## Homo sapiens Contactin-2 (CNTN2)

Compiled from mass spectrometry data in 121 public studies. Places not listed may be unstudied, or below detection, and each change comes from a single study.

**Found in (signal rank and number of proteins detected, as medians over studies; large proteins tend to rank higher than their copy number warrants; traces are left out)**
* pluripotent stem cell-derived neurons  no. 260 of 4100 (1 study)
* motor cortex  no. 230 of 3000 (1 study)
* cerebrospinal fluid  no. 120 of 720 (31 studies, middle half 110 to 180)
* iPSC-derived neuronal cells  no. 570 of 7600 (1 study)
* prefrontal cortex  no. 810 of 5100 (2 studies, 780 to 830)
* entorhinal cortex  no. 840 of 4800 (1 study)
* substantia nigra  no. 880 of 5000 (2 studies, 800 to 950)
* cerebral cortex  no. 970 of 5500 (5 studies, 300 to 1400)
* brainstem  no. 850 of 4000 (1 study)
* frontal cortex  no. 820 of 3700 (5 studies, 710 to 1400)
* white matter  no. 680 of 2600 (5 studies, 430 to 870)
* brain parenchyma  no. 360 of 570 (1 study)
* induced neurons  no. 1200 of 5900 (5 studies, 580 to 1400)
* perirhinal cortex  no. 1100 of 4900 (1 study)
* parietal cortex  no. 990 of 3700 (1 study)
* spinal cord  no. 480 of 820 (1 study)
* skeletal muscle organoids  no. 510 of 920 (1 study)
* aqueous humor  no. 660 of 1500 (2 studies, 570 to 760)
* occipital cortex  no. 1100 of 3800 (1 study)
* CA1 region of hippocampus  no. 1300 of 5300 (1 study)
* cerebellum  no. 1200 of 3700 (5 studies, 630 to 1600)
* sensorimotor cortex  no. 1100 of 3200 (1 study)
* temporal cortex  no. 1300 of 4800 (2 studies, 1200 to 1500)
* iPSC-derived neurons  no. 1800 of 8100 (3 studies, 1400 to 3700)
* hippocampus  no. 1300 of 4200 (3 studies, 1100 to 1300)
* Purkinje cells  no. 1300 of 3400 (1 study)
* cortical organoids  no. 1500 of 4100 (2 studies, 1100 to 1800)
* COR-L24 cells  no. 2100 of 8500 (1 study)
* brain  no. 1600 of 4500 (4 studies, 190 to 3100)
* cerebral organoids  no. 1900 of 6500 (6 studies, 1500 to 3500)
* medulloblastoma  no. 2100 of 7200 (1 study)
* teratoma  no. 1400 of 3400 (1 study)
* medulla oblongata  no. 1400 of 2900 (1 study)
* iPSC-derived midbrain progenitor cells  no. 2200 of 6700 (1 study)
* middle temporal gyrus  no. 1500 of 3200 (1 study)
* dorsolateral prefrontal cortex  no. 1600 of 2800 (1 study)
* iPSC-derived cortical neurons  no. 2300 of 5500 (2 studies, 1600 to 2900)
* midbrain organoids  no. 2500 of 6300 (1 study)
* brainstem organoids  no. 1800 of 3000 (1 study)
* high-grade glioma  no. 2400 of 4600 (1 study)
* temporal lobe  no. 2300 of 3800 (1 study)
* brain organoids (Homo sapiens with Oropouche virus)  no. 3100 of 5200 (1 study)
* NB1 cells  no. 4300 of 8300 (2 studies, 3600 to 5000)
* dentate gyrus  no. 3300 of 4900 (1 study)
* iPSC-derived midbrain dopaminergic neurons  no. 3900 of 6800 (2 studies, 3300 to 4500)
* skeletal muscle  no. 3500 of 5100 (1 study)
* iPSC-derived dopaminergic neurons  no. 5700 of 8800 (1 study)
* iPSC-derived neural cells  no. 5700 of 8300 (1 study)

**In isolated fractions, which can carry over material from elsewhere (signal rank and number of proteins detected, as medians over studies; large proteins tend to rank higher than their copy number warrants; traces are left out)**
* cerebral organoids, extracellular vesicles  no. 10 of 1300 (1 study)
* cerebrospinal fluid, bead-enriched fraction  no. 97 of 880 (1 study)
* cerebrospinal fluid, depleted of abundant proteins  no. 100 of 750 (3 studies, 49 to 110)
* angular gyrus, sarkosyl-insoluble fraction  no. 330 of 7500 (1 study)
* white matter, extracellular vesicles  no. 230 of 3500 (1 study)
* angular gyrus, Sarkosyl-soluble fraction  no. 360 of 4000 (1 study)
* cerebrospinal fluid, extracellular vesicles  no. 210 of 1300 (1 study)
* cerebral cortex, synaptoneurosomes  no. 460 of 5400 (1 study)
* brain white matter, myelin  no. 460 of 4600 (1 study)
* Brodmann area 39 cortex, sarkosyl-insoluble fraction  no. 280 of 1200 (1 study)
* spinal cord, synaptoneurosomes  no. 660 of 5500 (1 study)
* neuroblastoma xenograft, plasma membrane  no. 1100 of 4400 (1 study)

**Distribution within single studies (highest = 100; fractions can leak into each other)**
* COR-L24 cells 100

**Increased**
* myelomeningocele vs healthy fetuses, in amniotic fluid supernatant from human fetal pregnancies: quantified only in myelomeningocele (n=18)
* day 25 vs day 0 of differentiation, in human cerebral organoids derived from stem cells: 1.7× (n=4)
* day 43 vs day 0 of differentiation, in human cerebral organoids derived from stem cells: 2.6× (n=4)
* day 70 vs day 0 of differentiation, in human cerebral organoids derived from stem cells: 1.8× (n=4)
* day 120 vs day 0 of differentiation, in human cerebral organoids derived from stem cells: 1.4× (n=4)
* 14 days of differentiation (PBS) vs undifferentiated, in human neural stem cells differentiated in culture for 14 days vs human neural stem cells in culture: 3.3× (n=3)
* Ngn2-induced neurons (18 days) vs hiPSCs, in human hiPSC-derived Ngn2-induced neurons vs human hiPSCs: 40× (n=2)
* day 4 vs day 0 of neuronal differentiation, in H9 human embryonic stem cells differentiating into induced neurons by NGN2 induction: 2.9× (n=2)
* day 6 vs day 0 of neuronal differentiation, in H9 human embryonic stem cells differentiating into induced neurons by NGN2 induction: 12× (n=2)
* day 8 vs day 0 of neuronal differentiation, in H9 human embryonic stem cells differentiating into induced neurons by NGN2 induction: 19× (n=2)
* day 10 vs day 0 of neuronal differentiation, in H9 human embryonic stem cells differentiating into induced neurons by NGN2 induction: 48× (n=2)
* day 12 vs day 0 of neuronal differentiation, in H9 human embryonic stem cells differentiating into induced neurons by NGN2 induction: 81× (n=2)
* day 7 of neuronal induction vs undifferentiated iPSCs, in human iPSC-derived cells carrying doxycycline-inducible NGN2, cultured feeder-free: quantified only in Day 7 neurons (n=3)
* day 14 of neuronal induction vs undifferentiated iPSCs, in human iPSC-derived cells carrying doxycycline-inducible NGN2, cultured feeder-free: quantified only in Day 14 neurons (n=3)
* day 3 of neuronal differentiation vs undifferentiated iPSCs, in human KOLF2.1J iPSCs differentiated into neurons in culture: 19× (n=5)
* day 7 of neuronal differentiation vs undifferentiated iPSCs, in human KOLF2.1J iPSCs differentiated into neurons in culture: 480× (n=5)
* day 10 of neuronal differentiation vs undifferentiated iPSCs, in human KOLF2.1J iPSCs differentiated into neurons in culture: 320× (n=5)
* day 14 of neuronal differentiation vs undifferentiated iPSCs, in human KOLF2.1J iPSCs differentiated into neurons in culture: 180× (n=5); this study has 2 more such comparisons
* day 5 vs day 0 of doxycycline-induced NGN3 differentiation, in human NGN3-inducible iPSC-derived neurons (NGN3m line) differentiated in culture: quantified only in Day 5 (n=3)
* day 5 vs day 3 of doxycycline-induced NGN3 differentiation, in human NGN3-inducible iPSC-derived neurons (NGN3m line) differentiated in culture: quantified only in Day 5 (n=3)
* day 15 of differentiation vs day 0, wild type, in human LUHMES cells differentiated towards neurons in culture: quantified only in WT day 15 (n=3)
* TA shRNA knockdown vs wild type (10 days), in human MKL-1 Merkel cell carcinoma cells: 3.5× (n=3)
* day 3 vs day 0 of neuronal induction, 2D culture, in human ReNcell neural stem cells differentiated into neurons: 7.8× (n=2)
* day 8 vs day 0 of neuronal induction, 2D culture, in human ReNcell neural stem cells differentiated into neurons: 3.2× (n=2)
* day 3 vs day 0 of neuronal induction, 3D culture, in human ReNcell neural stem cells differentiated into neurons: 2.4× (n=2)
* day 8 vs day 0 of neuronal induction, 3D culture, in human ReNcell neural stem cells differentiated into neurons: 2× (n=2)
* CKD stage 3 vs healthy controls, in urine of adult people: 7.8× (n=6)
* TA shRNA knockdown vs no knockdown, both with doxycycline for 9 days, in human WaGa Merkel cell carcinoma cells: 3× (n=3)

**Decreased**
* subarachnoid hemorrhage vs control, in cerebrospinal fluid from human patients: 1.6× (n=4)
* day 1 vs day 0 of neuronal differentiation, in H9 human embryonic stem cells differentiating into induced neurons by NGN2 induction: 1.3× (n=2)
* day 2 vs day 0 of neuronal differentiation, in H9 human embryonic stem cells differentiating into induced neurons by NGN2 induction: 1.5× (n=2)
* day 15 vs day 9 of differentiation, in human iPSC-derived NGN2-induced glial-free excitatory neurons (igNeurons) differentiated from iPSCs: 2.3× (n=3)
* ATG12 knockout vs wild type, in human H9 embryonic stem cell-derived induced neurons at day 20 of differentiation: 1.3× (n=4)

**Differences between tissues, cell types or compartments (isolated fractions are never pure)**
* density fraction 4 (endo-lysosomal-enriched EVs) vs fraction 1 (plasma membrane-enriched EVs), in extracellular vesicles isolated by density gradient from postmortem brain tissue of individuals with Alzheimer's disease: 1.6× lower (n=8)
* isolated cerebral vessels vs bulk cortical tissue, in cortical brain tissue of healthy adult humans: 12× lower (n=4)
* DCX-YFP high vs DCX-YFP negative cells, time point 1, in FACS-sorted cells from human cerebral organoids carrying a DCX-YFP reporter: quantified only in DCX high tp1 (n=3)
* extracellular vesicles vs input CSF, in Homo sapiens cerebrospinal fluid: 2.6× lower (n=2, technical repeats)
* spinal cord vs cerebral cortex, in formalin-fixed paraffin-embedded mid-gestation human fetal brain tissue (14-16 gestational weeks): 2.5× higher (n=6)
* white matter vs cortex in control brain, in laser-microdissected formalin-fixed post-mortem human brain tissue: 4.3× higher (n=3)